piuA Probable TonB-dependent siderophore receptor PiuA, Pseudomonas aeruginosa [G3XCY8]

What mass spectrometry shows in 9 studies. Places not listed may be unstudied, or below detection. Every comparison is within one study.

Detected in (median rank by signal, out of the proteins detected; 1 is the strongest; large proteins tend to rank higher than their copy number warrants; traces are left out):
• cultured cells — #940 of 3000 (7 studies, 50 to 2200)
• intracellular in epithelial cells (Pseudomonas aeruginosa with Homo sapiens) — #1100 of 4200 (1 study)
• pellicle biofilm — #1100 of 1800 (1 study)

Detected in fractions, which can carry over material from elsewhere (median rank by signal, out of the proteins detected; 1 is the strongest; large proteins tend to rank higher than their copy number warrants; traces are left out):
• cultured cells, membranes — #32 of 430 (1 study)
• cultured cells, outer membrane — #39 of 490 (1 study)
• cultured cells, extracellular vesicles — #83 of 1200 (1 study)

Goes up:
• oxaborole-resistant mutant 11 vs wild type — Pseudomonas aeruginosa cultured in LB medium to early stationary phase — quantified only in Mutant 11 (n=4)
• nutrient-replete growth vs 48 h nitrogen starvation — Pseudomonas aeruginosa UCBPP-PA14 cells in MOPS minimal medium — 5.7-fold (n=4)

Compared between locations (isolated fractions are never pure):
• polyphosphate granule-enriched pellet vs whole cell lysate — Pseudomonas aeruginosa UCBPP-PA14 cells grown in minimal medium — quantified only in Whole lysate (n=2)